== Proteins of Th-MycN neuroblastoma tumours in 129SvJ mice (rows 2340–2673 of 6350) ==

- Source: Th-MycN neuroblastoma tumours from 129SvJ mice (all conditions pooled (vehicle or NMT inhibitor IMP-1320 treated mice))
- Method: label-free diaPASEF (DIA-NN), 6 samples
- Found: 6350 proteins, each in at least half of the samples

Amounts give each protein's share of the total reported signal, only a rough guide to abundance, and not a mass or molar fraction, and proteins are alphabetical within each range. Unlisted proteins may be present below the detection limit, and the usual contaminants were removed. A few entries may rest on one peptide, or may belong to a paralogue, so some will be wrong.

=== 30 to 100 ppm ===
symbol,description
Abhd11,sn-1-specific diacylglycerol lipase ABHD11
Acadsb,"Short/branched chain specific acyl-CoA dehydrogenase, mitochondrial"
Acbd3,Golgi resident protein GCP60
Acp2,Lysosomal acid phosphatase
Acsf2,"Medium-chain acyl-CoA ligase ACSF2, mitochondrial"
Adnp,Activity-dependent neuroprotector homeobox protein
Akap8,A-kinase anchor protein 8
Aldh1l1,Cytosolic 10-formyltetrahydrofolate dehydrogenase
Ank2,Ankyrin-2
Ankzf1,tRNA endonuclease ANKZF1
Ap1s1,AP-1 complex subunit sigma-1A
Apip,Methylthioribulose-1-phosphate dehydratase
Arid1a,AT-rich interactive domain-containing protein 1A
Asph,Aspartyl/asparaginyl beta-hydroxylase
Ate1,Arginyl-tRNA--protein transferase 1
Atp1b3,Sodium/potassium-transporting ATPase subunit beta-3
Atxn7l3b,Ataxin-7-like protein 3B
Bax,Apoptosis regulator BAX
Baz1b,Tyrosine-protein kinase BAZ1B
Bcap31,B-cell receptor-associated protein 31
Bclaf1,Bcl-2-associated transcription factor 1
Bod1,Biorientation of chromosomes in cell division protein 1
Braf,Serine/threonine-protein kinase B-raf
Brk1,Protein BRICK1
Bud23,18S rRNA (guanine-N(7))-methyltransferase
Cab39,Calcium-binding protein 39
Camkv,CaM kinase-like vesicle-associated protein
Capns1,Calpain small subunit 1
Cast,Calpastatin
Ccdc12,Coiled-coil domain-containing protein 12
Cd36,Platelet glycoprotein 4
Cd44,CD44 antigen
Cdc73,Parafibromin
Cdk5,Cyclin-dependent kinase 5
Cdk9,Cyclin-dependent kinase 9
Celf1,CUGBP Elav-like family member 1
Cetn2,Centrin-2
Chil3,Chitinase-like protein 3
Chmp2a,Charged multivesicular body protein 2a
Chtop,Chromatin target of PRMT1 protein
Ckap4,Cytoskeleton-associated protein 4
Cks2,Cyclin-dependent kinases regulatory subunit 2
Clip2,CAP-Gly domain-containing linker protein 2
Clybl,"Citramalyl-CoA lyase, mitochondrial"
Cnot7,CCR4-NOT transcription complex subunit 7
Coa3,"Cytochrome c oxidase assembly factor 3 homolog, mitochondrial"
Coasy,Bifunctional coenzyme A synthase
Cpsf1,Cleavage and polyadenylation specificity factor subunit 1
Crebbp,Histone lysine acetyltransferase CREBBP
Creld2,Protein disulfide isomerase Creld2
Cryab,Alpha-crystallin B chain
Cse1l,Exportin-2
Csnk1e,Casein kinase I isoform epsilon
Csnk2a2,Casein kinase II subunit alpha'
Cuedc2,CUE domain-containing protein 2
Cul2,Cullin-2
Cul3,Cullin-3
Cyb5b,Cytochrome b5 type B
Cyb5r4,Cytochrome b5 reductase 4
Dach1,Dachshund homolog 1
Dcn,Decorin
Dctn6,Dynactin subunit 6
Ddx18,ATP-dependent RNA helicase DDX18
Ddx47,Probable ATP-dependent RNA helicase DDX47
Dhx29,ATP-dependent RNA helicase DHX29
Dimt1,Dimethyladenosine transferase
Dlgap4,Disks large-associated protein 4
Dlgap5,Disks large-associated protein 5
Dnajc15,DnaJ homolog subfamily C member 15
Dnajc9,DnaJ homolog subfamily C member 9
Dnm1,Dynamin-1
Drg2,Developmentally-regulated GTP-binding protein 2
Eefsec,Selenocysteine-specific elongation factor
Efl1,Elongation factor-like GTPase 1
Ehd2,EH domain-containing protein 2
Eif2s3y,"Eukaryotic translation initiation factor 2 subunit 3, Y-linked"
Eipr1,EARP and GARP complex-interacting protein 1
Elp2,Elongator complex protein 2
Elp4,Elongator complex protein 4
Emc8,ER membrane protein complex subunit 8
Eml2,Echinoderm microtubule-associated protein-like 2
Endog,"Endonuclease G, mitochondrial"
Ensa,Alpha-endosulfine
Ep400,E1A-binding protein p400
Epb41l2,Band 4.1-like protein 2
Ephx2,Bifunctional epoxide hydrolase 2
Faf1,FAS-associated factor 1
Fam193b,Protein FAM193B
Fermt2,Fermitin family homolog 2
Fkbp10,Peptidyl-prolyl cis-trans isomerase FKBP10
Flii,Protein flightless-1 homolog
Flnc,Filamin-C
Fmr1,Fragile X messenger ribonucleoprotein 1
Fsd1,Fibronectin type III and SPRY domain-containing protein 1
Fstl1,Follistatin-related protein 1
Ftl1,Ferritin light chain 1
Fuom,Fucose mutarotase
Gadd45gip1,Large ribosomal subunit protein mL64
Galk2,N-acetylgalactosamine kinase
Gar1,H/ACA ribonucleoprotein complex subunit 1
Gba1,Lysosomal acid glucosylceramidase
Gbe1,"1,4-alpha-glucan-branching enzyme"
Gcdh,"Glutaryl-CoA dehydrogenase, mitochondrial"
Gdap1l1,Ganglioside-induced differentiation-associated protein 1-like 1
Get4,Golgi to ER traffic protein 4 homolog
Gga1,ADP-ribosylation factor-binding protein GGA1
Gins4,DNA replication complex GINS protein SLD5
Glb1,Beta-galactosidase
Glyr1,Cytokine-like nuclear factor N-PAC
Gmfg,Glia maturation factor gamma
Gnpda2,Glucosamine-6-phosphate deaminase 2
Gpd2,"Glycerol-3-phosphate dehydrogenase, mitochondrial"
Gpnmb,Transmembrane glycoprotein NMB
Gpx7,Glutathione peroxidase 7
Gripap1,GRIP1-associated protein 1
Grk2,Beta-adrenergic receptor kinase 1
Hbs1l,HBS1-like protein
Hdac6,Protein deacetylase HDAC6
Hemk2,Methyltransferase HEMK2
Hgfac,Hepatocyte growth factor activator serine protease
Hip1r,Huntingtin-interacting protein 1-related protein
Hmgcs2,"Hydroxymethylglutaryl-CoA synthase, mitochondrial"
Hook3,Protein Hook homolog 3
Htatsf1,17S U2 SnRNP complex component HTATSF1
Huwe1,E3 ubiquitin-protein ligase HUWE1
Hyi,Putative hydroxypyruvate isomerase
Ift25,Intraflagellar transport protein 25 homolog
Inppl1,"Phosphatidylinositol 3,4,5-trisphosphate 5-phosphatase 2"
Ints3,Integrator complex subunit 3
Isca1,"Iron-sulfur cluster assembly 1 homolog, mitochondrial"
Isl1,Insulin gene enhancer protein ISL-1
Itsn1,Intersectin-1
Kifap3,Kinesin-associated protein 3
Klkb1,Plasma kallikrein
Ktn1,Kinectin
Lamtor1,Ragulator complex protein LAMTOR1
Lman1,Protein ERGIC-53
Lrrc20,Leucine-rich repeat-containing protein 20
Lypla2,Acyl-protein thioesterase 2
Lyplal1,Lysophospholipase-like protein 1
Lyrm9,LYR motif-containing protein 9
Lysmd2,LysM and putative peptidoglycan-binding domain-containing protein 2
Mab21l2,Protein mab-21-like 2
Magi1,"Membrane-associated guanylate kinase, WW and PDZ domain-containing protein 1"
Man2c1,Alpha-mannosidase 2C1
Mbd3,Methyl-CpG-binding domain protein 3
Mccc1,"Methylcrotonoyl-CoA carboxylase subunit alpha, mitochondrial"
Mea1,Male-enhanced antigen 1
Mecp2,Methyl-CpG-binding protein 2
Minpp1,Multiple inositol polyphosphate phosphatase 1
Mipep,Mitochondrial intermediate peptidase
Mlec,Malectin
Mob4,MOB-like protein phocein
Mpc2,Mitochondrial pyruvate carrier 2
Mrpl16,Large ribosomal subunit protein uL16m
Mrpl19,Large ribosomal subunit protein bL19m
Mrpl22,Large ribosomal subunit protein uL22m
Mrpl23,Large ribosomal subunit protein uL23m
Mrpl27,Large ribosomal subunit protein bL27m
Mrpl34,Large ribosomal subunit protein bL34m
Mrpl53,Large ribosomal subunit protein mL53
Mrpl55,Large ribosomal subunit protein mL55
Mrps17,Small ribosomal subunit protein uS17m
Mrps27,Small ribosomal subunit protein mS27
Mrps34,Small ribosomal subunit protein mS34
Msrb2,"Methionine-R-sulfoxide reductase B2, mitochondrial"
Msto1,Protein misato homolog 1
Mtch2,Mitochondrial carrier homolog 2
Mtmr6,"Phosphatidylinositol-3,5-bisphosphate 3-phosphatase MTMR6"
Mvp,Major vault protein
Myadm,Myeloid-associated differentiation marker
Nanp,N-acylneuraminate-9-phosphatase
Nav1,Neuron navigator 1
Nck1,SH2/SH3 adapter protein Nck1
Ndrg3,Protein NDRG3
Ndufa7,NADH dehydrogenase [ubiquinone] 1 alpha subcomplex subunit 7
Ndufaf2,NADH dehydrogenase [ubiquinone] 1 alpha subcomplex assembly factor 2
Ndufb9,NADH dehydrogenase [ubiquinone] 1 beta subcomplex subunit 9
Nelfcd,Negative elongation factor D
Nelfe,Negative elongation factor E
Nfib,Nuclear factor 1 B-type
Nfs1,Cysteine desulfurase
Nfyb,Nuclear transcription factor Y subunit beta
Nit1,Deaminated glutathione amidase
Nop2,28S rRNA (cytosine-C(5))-methyltransferase
Nop58,Nucleolar protein 58
Nosip,Nitric oxide synthase-interacting protein
Nova2,RNA-binding protein Nova-2
Nudcd3,NudC domain-containing protein 3
Nudt9,"ADP-ribose pyrophosphatase, mitochondrial"
Nup98,Nuclear pore complex protein Nup98-Nup96
Obsl1,Obscurin-like protein 1
Osbp,Oxysterol-binding protein 1
Paf1,RNA polymerase II-associated factor 1 homolog
Pak1ip1,p21-activated protein kinase-interacting protein 1
Pakap,PALM2-AKAP2 fusion protein
Paox,Peroxisomal N(1)-acetyl-spermine/spermidine oxidase
Pcbd2,Pterin-4-alpha-carbinolamine dehydratase 2
Pck2,"Phosphoenolpyruvate carboxykinase [GTP], mitochondrial"
Pecr,Peroxisomal trans-2-enoyl-CoA reductase
Pef1,Peflin
Pgam5,"Serine/threonine-protein phosphatase PGAM5, mitochondrial"
Pgghg,Protein-glucosylgalactosylhydroxylysine glucosidase
Pgm2l1,"Glucose 1,6-bisphosphate synthase"
Phactr4,Phosphatase and actin regulator 4
Pip4k2b,Phosphatidylinositol 5-phosphate 4-kinase type-2 beta
Pir,Pirin
Plaa,Phospholipase A-2-activating protein
Plin3,Perilipin-3
Plin4,Perilipin-4
Plod1,"Procollagen-lysine,2-oxoglutarate 5-dioxygenase 1"
Pmm1,Phosphomannomutase 1
Pnkp,Bifunctional polynucleotide phosphatase/kinase
Poldip3,Polymerase delta-interacting protein 3
Pole,DNA polymerase epsilon catalytic subunit A
Polr1b,DNA-directed RNA polymerase I subunit RPA2
Polr2g,DNA-directed RNA polymerase II subunit RPB7
Pop7,Ribonuclease P protein subunit p20
Ppie,Peptidyl-prolyl cis-trans isomerase E
Praf2,PRA1 family protein 2
Prkaa1,5'-AMP-activated protein kinase catalytic subunit alpha-1
Prpf40a,Pre-mRNA-processing factor 40 homolog A
Prrc2a,Protein PRRC2A
Psme2,Proteasome activator complex subunit 2
Psme4,Proteasome activator complex subunit 4
Psmf1,Proteasome inhibitor PI31 subunit
Ptcd3,Small ribosomal subunit protein mS39
Ptgr2,Prostaglandin reductase 2
Ptp4a2,Protein tyrosine phosphatase type IVA 2
Ptpn2,Tyrosine-protein phosphatase non-receptor type 2
Pum1,Pumilio homolog 1
Pus7l,Pseudouridylate synthase PUS7L
Pxdn,Peroxidasin homolog
Q3U6N9,UPF0488 protein C8orf33 homolog
Q5EBG8,Uncharacterized protein C1orf50 homolog
Q9CRC3,UPF0235 protein C15orf40 homolog
Qrich1,Transcriptional regulator QRICH1
Rab22a,Ras-related protein Rab-22A
Rab8b,Ras-related protein Rab-8B
Rap1gds1,Rap1 GTPase-GDP dissociation stimulator 1
Rbm10,RNA-binding protein 10
Rela,Transcription factor p65
Rfc4,Replication factor C subunit 4
Rfk,Riboflavin kinase
Riox2,Ribosomal oxygenase 2
Rmdn1,Regulator of microtubule dynamics protein 1
Rnf20,E3 ubiquitin-protein ligase BRE1A
Rnf214,RING finger protein 214
Rnf220,E3 ubiquitin-protein ligase Rnf220
Rpusd2,Pseudouridylate synthase RPUSD2
Rras,Ras-related protein R-Ras
Rrs1,Ribosome biogenesis regulatory protein homolog
Rtf1,RNA polymerase-associated protein RTF1 homolog
S100a11,Protein S100-A11
Saa1,Serum amyloid A-1 protein
Safb2,Scaffold attachment factor B2
Sap130,Histone deacetylase complex subunit SAP130
Sars2,"Serine--tRNA ligase, mitochondrial"
Sart1,U4/U6.U5 tri-snRNP-associated protein 1
Scly,Selenocysteine lyase
Scoc,Short coiled-coil protein
Scrn1,Secernin-1
Scrn2,Secernin-2
Sdf2l1,Stromal cell-derived factor 2-like protein 1
Sec22b,Vesicle-trafficking protein SEC22b
Sec61g,Protein transport protein Sec61 subunit gamma
Seh1l,Nucleoporin SEH1
Septin8,Septin-8
Sgpl1,Sphingosine-1-phosphate lyase 1
Sh3bgr,SH3 domain-binding glutamic acid-rich protein
Sh3glb1,Endophilin-B1
Sh3pxd2b,SH3 and PX domain-containing protein 2B
Sirt1,NAD-dependent protein deacetylase sirtuin-1
Slc16a1,Monocarboxylate transporter 1
Slc25a1,"Tricarboxylate transport protein, mitochondrial"
Slk,STE20-like serine/threonine-protein kinase
Smad1,Mothers against decapentaplegic homolog 1
Snx27,Sorting nexin-27
Snx9,Sorting nexin-9
Son,Protein SON
Spag9,C-Jun-amino-terminal kinase-interacting protein 4
Sptb,"Spectrin beta chain, erythrocytic"
Srp68,Signal recognition particle subunit SRP68
Srpk1,SRSF protein kinase 1
Srrt,Serrate RNA effector molecule homolog
Ssr3,Translocon-associated protein subunit gamma
Ssr4,Translocon-associated protein subunit delta
Stam,Signal transducing adapter molecule 1
Stat1,Signal transducer and activator of transcription 1
Strn,Striatin
Stx7,Syntaxin-7
Sugp1,SURP and G-patch domain-containing protein 1
Supt5h,Transcription elongation factor SPT5
Syp,Synaptophysin
Tacc1,Transforming acidic coiled-coil-containing protein 1
Taco1,Translational activator of cytochrome c oxidase 1
Tarbp2,RISC-loading complex subunit TARBP2
Tbce,Tubulin-specific chaperone E
Tcof1,Treacle protein
Tdp2,Tyrosyl-DNA phosphodiesterase 2
Tes,Testin
Tex30,Testis-expressed protein 30
Thoc2,THO complex subunit 2
Thrap3,Thyroid hormone receptor-associated protein 3
Timm50,Mitochondrial import inner membrane translocase subunit TIM50
Tipin,TIMELESS-interacting protein
Tiprl,TIP41-like protein
Tle3,Transducin-like enhancer protein 3
Tollip,Toll-interacting protein
Tomm20,Mitochondrial import receptor subunit TOM20 homolog
Trappc1,Trafficking protein particle complex subunit 1
Trappc4,Trafficking protein particle complex subunit 4
Trmt1l,tRNA (guanine(27)-N(2))-dimethyltransferase
Tsc22d2,TSC22 domain family protein 2
Txlng,Gamma-taxilin
Txnrd2,"Thioredoxin reductase 2, mitochondrial"
Ube2a,Ubiquitin-conjugating enzyme E2 A
Ube2b,Ubiquitin-conjugating enzyme E2 B
Ubr5,E3 ubiquitin-protein ligase UBR5
Unc119b,Protein unc-119 homolog B
Uox,Uricase
Vcam1,Vascular cell adhesion protein 1
Was,Actin nucleation-promoting factor WAS
Wasf2,Actin-binding protein WASF2
Wasl,Actin nucleation-promoting factor WASL
Wbp11,WW domain-binding protein 11
Wdr43,WD repeat-containing protein 43
Wdr48,WD repeat-containing protein 48
Wdr54,WD repeat-containing protein 54
Yrdc,Threonylcarbamoyl-AMP synthase
Zcchc8,Zinc finger CCHC domain-containing protein 8
Znf593,Zinc finger protein 593
Znf638,Zinc finger protein 638
Znhit6,Box C/D snoRNA protein 1